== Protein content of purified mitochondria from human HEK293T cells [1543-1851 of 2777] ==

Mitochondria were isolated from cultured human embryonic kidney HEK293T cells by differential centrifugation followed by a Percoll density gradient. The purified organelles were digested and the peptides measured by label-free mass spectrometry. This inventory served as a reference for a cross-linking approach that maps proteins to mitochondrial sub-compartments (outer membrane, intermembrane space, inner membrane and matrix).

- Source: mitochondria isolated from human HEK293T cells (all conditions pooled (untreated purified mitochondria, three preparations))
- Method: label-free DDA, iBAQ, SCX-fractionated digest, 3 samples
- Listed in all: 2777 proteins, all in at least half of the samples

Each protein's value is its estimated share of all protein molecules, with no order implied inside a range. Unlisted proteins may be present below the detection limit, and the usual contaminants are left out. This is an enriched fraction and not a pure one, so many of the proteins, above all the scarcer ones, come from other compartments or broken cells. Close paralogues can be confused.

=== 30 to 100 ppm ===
Symbol	Known location
ATP6V1C1	cytoplasmic vesicle and secretory vesicle
CORO1B	cytoplasm and cytoskeleton
DYNC1LI1	cytoplasm and chromosome
EDF1	cytoplasm and nucleus
EIF3H	cytoplasm
ERO1A	endoplasmic reticulum and Golgi
FARSB	cytoplasm
HAT1	nucleus and mitochondrion
IQGAP2	
IST1	cytoplasmic vesicle and cytoplasm
MRM1	mitochondrion
MRS2	mitochondrion
MTG2	mitochondrion
NGRN	nucleus and secreted
PIN1	nucleus and cytoplasm
RTRAF	nucleus and cytoplasm
SEC61A1	endoplasmic reticulum
SLC39A14	cell membrane and apical cell membrane
SNX5	endosome and early endosome
TMCO1	endoplasmic reticulum and Golgi
VBP1	cytoplasm and nucleus

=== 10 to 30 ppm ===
Gene name	Known location
AAMP	cell membrane and cytoplasm
ABCF1	cytoplasm and nucleus
ABI1	cytoplasm and nucleus
ACAA1	peroxisome
ACAD10	
ACOT7	cytoplasm and cytosol
ACSL3	mitochondrion and peroxisome
ADISSP	secreted
AFDN	
AFG1L	mitochondrion
AGFG1	nucleus and cytoplasmic vesicle
AK1	cytoplasm
AKR1A1	cytoplasm and cytosol
ALAS1	mitochondrion
ALDH3A2	microsome membrane and endoplasmic reticulum
ALKBH7	mitochondrion
ALYREF	nucleus and cytoplasm
ANGEL2	
AP1M1	Golgi and cytoplasmic vesicle
AP2A1	cell membrane and membrane
APEH	cytoplasm
APMAP	membrane
ARCN1	cytoplasm and Golgi
ARF5	Golgi and cytoplasm
ARL10	
ARL3	Golgi and cytoplasm
ARL8A	late endosome membrane and lysosome
ARSA	endoplasmic reticulum and lysosome
ATG3	cytoplasm
ATP2B4	cell membrane and cell projection
ATXN10	cytoplasm and perinuclear region
B2M	secreted and cell surface
BAIAP2	cytoplasm and membrane
BCCIP	nucleus and cytoplasm
BID	cytoplasm and mitochondrion
BLMH	cytoplasm and cytoplasmic granule
BLOC1S1	mitochondrion and cytoplasm
BORCS7	lysosome
BUB3	nucleus and chromosome
BZW1	
BZW2	cytoplasm
CAND1	cytoplasm and nucleus
CAPZA2	
CARD19	nucleus and endoplasmic reticulum
CAT	peroxisome
CCDC127	
CD99L2	cell membrane and cell junction
CHMP1A	cytoplasm and endosome membrane
CHMP5	cytoplasm and cytosol
CHP1	nucleus and cytoplasm
CIAPIN1	cytoplasm and nucleus
CISD2	endoplasmic reticulum and mitochondrion
CLINT1	cytoplasm and perinuclear region
CLN5	lysosome and membrane
CMPK1	nucleus and cytoplasm
COASY	cytoplasm and mitochondrion
COPB2	cytoplasm and cytosol
COPE	cytoplasm and Golgi
COPS4	cytoplasm and nucleus
COPS8	cytoplasm and nucleus
COQ4	mitochondrion
CSE1L	cytoplasm and nucleus
CTPS2	
CXADR	cell membrane and basolateral cell membrane
CYB5A	endoplasmic reticulum and microsome membrane
CYFIP1	cytoplasm and perinuclear region
CYRIB	membrane and mitochondrion
DCAKD	
DCTN1	cytoplasm and cytoskeleton
DDB1	cytoplasm and nucleus
DDX5	nucleus and nucleolus
DHCR7	endoplasmic reticulum
DLG1	cell membrane and basolateral cell membrane
DNAJB1	cytoplasm and nucleus
DNAJC30	mitochondrion
DPH5	
DPM1	endoplasmic reticulum
DPYSL2	cytoplasm and cytosol
DRG1	nucleus and cytoplasm
EBP	endoplasmic reticulum and nucleus
EEF1E1	cytoplasm and cytosol
EHD1	recycling endosome membrane and early endosome membrane
EIF2S2	cytoplasm and cytosol
EIF4A3	nucleus and cytoplasm
EIF4B	
EIF5B	cytoplasm
EMC1	endoplasmic reticulum
EMC2	endoplasmic reticulum
ENDOG	mitochondrion
EPN1	cytoplasm and cell membrane
ERP44	endoplasmic reticulum
ESYT1	endoplasmic reticulum and cell membrane
FARSA	cytoplasm
FEN1	nucleus and nucleolus
FKBP10	endoplasmic reticulum
FTSJ1	cytoplasm and nucleus
FUCA1	lysosome
FUCA2	secreted
FUS	nucleus
G6PD	cytoplasm and cytosol
GABARAPL2	cytoplasmic vesicle and autophagosome
GAP43	cell membrane and cell projection
GLUL	cytoplasm and cytosol
GMFB	
GNAI1	nucleus and cytoplasm
GNPDA1	cytoplasm
GOLGA7	Golgi
GPAM	mitochondrion
GPS1	cytoplasm and nucleus
GSTM3	cytoplasm
HDLBP	cytoplasm and nucleus
HK1	mitochondrion and cytoplasm
HLA-A	cell membrane and endoplasmic reticulum
HM13	endoplasmic reticulum and membrane
HMGB3	nucleus and chromosome
HMGCS1	cytoplasm
HNRNPAB	nucleus and cytoplasm
HNRNPDL	nucleus and cytoplasm
HNRNPL	nucleus and nucleoplasm
HSD17B7	endoplasmic reticulum
HSPA4L	cytoplasm and nucleus
HTATIP2	cytoplasm
IDE	cytoplasm and cytosol
IDH1	cytoplasm and cytosol
IGF2BP3	nucleus and cytoplasm
IKBIP	endoplasmic reticulum
ILF2	nucleus and nucleolus
ITGB1	cell membrane and cell projection
JPT2	cytoplasm and nucleus
KHDRBS1	nucleus and cytoplasm
KTN1	endoplasmic reticulum
LBR	nucleus and endoplasmic reticulum
LIMA1	cytoplasm and cell junction
LIN7A	cell membrane and basolateral cell membrane
LLGL1	early endosome membrane and Golgi
LRRC57	membrane
LSM1	cytoplasm and p-body
LYN	cell membrane and nucleus
MAD2L1	nucleus and chromosome
MAGED2	
MAN2B1	lysosome
MAP2K1	cytoplasm and cytoskeleton
MAP2K2	cytoplasm and membrane
MAPRE2	cytoplasm and cytoskeleton
MCEE	mitochondrion
MCL1	membrane and cytoplasm
METAP1D	mitochondrion
METTL8	mitochondrion
MFN1	mitochondrion and cytoplasm
MLLT11	nucleus and cytoplasm
MOB1A/MOB1B	
MOCS1	
MPI	cytoplasm
MPP2	cytoplasm and cytoskeleton
MRI1	nucleus and cytoplasm
MTERF1	mitochondrion
MTFR1L	mitochondrion
MTHFS	cytoplasm
MTRFR	mitochondrion
MUL1	mitochondrion and peroxisome
MYG1	nucleus and nucleoplasm
MYO19	mitochondrion and cytoplasm
MYO1D	cytoplasm and perikaryon
NAMPT	nucleus and cytoplasm
NCAM1	cell membrane and secreted
NCKAP1	cell membrane and cell projection
NCLN	endoplasmic reticulum
NCS1	Golgi and postsynaptic density
NDUFAF6	mitochondrion and cytoplasm
NHERF2	endomembrane system and nucleus
NLRX1	mitochondrion
NPTN	cell membrane and postsynaptic density
NSF	cytoplasm
NSFL1C	nucleus and Golgi
NUDCD2	chromosome and centromere
NUDT1	cytoplasm and cytosol
NUDT6	cytoplasm and nucleus
NUDT9	mitochondrion
NUP62	nucleus and nuclear pore complex
OMA1	mitochondrion
PABPC4	cytoplasm
PAFAH1B3	cytoplasm
PAK2	cytoplasm and nucleus
PAK4	cytoplasm
PEA15	cytoplasm
PEX19	cytoplasm and peroxisome
PFDN1	
PGLS	cytoplasm
PGRMC2	membrane and nucleus
PI4K2A	Golgi and membrane raft
PIH1D1	nucleus
PLIN3	lipid droplet and endosome membrane
PMVK	cytoplasm and cytosol
PNPLA4	mitochondrion
PPAT	
PPP1CB	cytoplasm and nucleus
PRC1	nucleus and cytoplasm
PRELID3B	
PRPF19	nucleus and nucleoplasm
PRPS2	
PRXL2A	cytoplasm and secreted
PSMC1	cytoplasm and nucleus
PSMD14	
PSMD2	
PSMD8	
PSPH	cytoplasm and cytosol
PTP4A2	cell membrane and early endosome
PUF60	nucleus
PUSL1	
PYGL	cytoplasm and cytosol
QARS1	cytoplasm and cytosol
RAB23	cell membrane and cytoplasm
RAB5A	cell membrane and early endosome membrane
RAC3	cytoplasm and endomembrane system
RALB	cell membrane and midbody
RBBP4	nucleus and chromosome
RBM3	nucleus and cytoplasm
RHEB	endomembrane system and lysosome
RP2	cell membrane and cell projection
RPA2	nucleus and pml body
RPA3	nucleus
RPUSD4	mitochondrion and nucleus
RRBP1	endoplasmic reticulum
RSU1	
RTN4	endoplasmic reticulum and cell membrane
SACM1L	endoplasmic reticulum and Golgi
SCD	endoplasmic reticulum
SCRIB	cell membrane and cell junction
SDE2	nucleus and cytoplasm
SDHAF3	mitochondrion
SEC11A/SEC11B	endoplasmic reticulum
SEC13	cytoplasmic vesicle and copii-coated vesicle membrane
SEPTIN3	cytoplasm and cytoskeleton
SEPTIN8	cytoplasm and cytoskeleton
SF3B3	nucleus
SFPQ	nucleus and cytoplasm
SH3BGRL	cytoplasm and cytosol
SHC1/SHC2	cytoplasm and cell junction
SKIC8	nucleus and cytoplasm
SLC12A2	basolateral cell membrane
SLC18B1	cytoplasmic vesicle and secretory vesicle membrane
SLC25A21	mitochondrion
SLC25A26	mitochondrion
SLC25A36	mitochondrion
SLC6A15	membrane
SLC7A1	cell membrane
SLK	cytoplasm
SNAPIN	membrane and cytoplasm
SNRPA	nucleus
SNX6	early endosome and early endosome membrane
SORD	mitochondrion and cell projection
SPCS2	endoplasmic reticulum
SPNS1	lysosome and mitochondrion
SPPL2A	late endosome membrane and lysosome
SRP9	cytoplasm
SUGCT	mitochondrion
SUMF2	endoplasmic reticulum
SURF4	endoplasmic reticulum and Golgi
TAFAZZIN	mitochondrion and cytoplasm
TATDN1	nucleus
TBL2	
TMEM43	endoplasmic reticulum and nucleus
TMPO	nucleus and cytoplasm
TNPO1	cytoplasm and nucleus
TPD52	
TRIP6	cytoplasm and cytoskeleton
TRMT5	mitochondrion and nucleus
TRNT1	mitochondrion and cytoplasm
TSN	cytoplasm and nucleus
TSNAX	cytoplasm and perinuclear region
TWF1	cytoplasm and cytoskeleton
TXNDC17	cytoplasm
TXNRD1	cytoplasm and nucleus
U2AF2	nucleus
UBA5	cytoplasm and nucleus
UBE2C	
UBE2V1	nucleus
UBXN4	endoplasmic reticulum and nucleus
UPF1	cytoplasm and p-body
USP14	cytoplasm and cell membrane
VARS1	
VPS26A	cytoplasm and endosome membrane
VPS28	cell membrane and late endosome membrane
VTI1B	early endosome membrane and late endosome membrane
WDR6	cytoplasm
XPO1	cytoplasm and nucleus
ZC3HAV1	cytoplasm and nucleus
ZNRD2	cytoplasm